== Rattus norvegicus F11 Coagulation factor XI [A0A0G2K4I9] ==

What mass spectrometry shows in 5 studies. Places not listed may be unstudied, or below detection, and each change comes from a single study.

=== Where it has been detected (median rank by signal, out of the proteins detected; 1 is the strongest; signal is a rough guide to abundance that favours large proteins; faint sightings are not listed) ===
  liver	#2300 of 4100 (4 studies, 1700 to 2600)

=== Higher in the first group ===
  lung tissue of rats | 3 h after oleic acid vs before treatment | 4.1x (n=3)
  lung tissue of rats | 6 h after oleic acid vs before treatment | 3.1x (n=3)
  lung tissue of rats | 24 h after oleic acid vs before treatment | 1.8x (n=3)